## NADH-ubiquinone oxidoreductase chain 4 (MT-ND4) in Gallus gallus [P18939]

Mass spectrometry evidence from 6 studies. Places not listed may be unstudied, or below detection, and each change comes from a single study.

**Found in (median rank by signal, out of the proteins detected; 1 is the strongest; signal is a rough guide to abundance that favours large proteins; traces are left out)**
- midbrain; #2100 of 5800 (1 study)
- liver; #2300 of 5300 (1 study)
- DT40 cells; #2900 of 5100 (2 studies, 2300 to 3600)
- brain; #4100 of 6300 (1 study)

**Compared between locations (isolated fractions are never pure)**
- Gallus gallus embryo cells | migrasomes (trypsin) vs cell body | 3x higher (n=2)